== Plasmodium falciparum PF3D7_0935900 (Ring-exported protein 1) ==

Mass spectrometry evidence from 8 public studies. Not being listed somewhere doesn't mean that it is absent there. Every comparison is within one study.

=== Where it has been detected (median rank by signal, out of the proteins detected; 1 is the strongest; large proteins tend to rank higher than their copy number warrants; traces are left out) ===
cultured cells	rank 130 of 3500 (3 studies, 120 to 290)
gametocytes	rank 150 of 4300 (1 study)
asexual blood stage (Plasmodium falciparum with Homo sapiens)	rank 190 of 5900 (1 study)
cultured cells (Plasmodium falciparum with Homo sapiens)	rank 350 of 2500 (1 study)
stage V gametocytes	rank 1200 of 2300 (1 study)

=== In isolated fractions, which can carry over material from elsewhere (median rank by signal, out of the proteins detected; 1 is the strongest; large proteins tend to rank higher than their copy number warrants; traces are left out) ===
gametocytes, 45-60% sucrose fraction	rank 410 of 1700 (1 study)

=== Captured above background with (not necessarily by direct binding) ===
probe 1590 pull-down vs DMSO control [probe pull-downs from saponin-freed Plasmodium falciparum 3D7 blood-stage parasites]: quantified only in probe 1590 (n=3)
probe 1591 pull-down vs DMSO control [probe pull-downs from saponin-freed Plasmodium falciparum 3D7 blood-stage parasites]: quantified only in probe 1591 (n=3)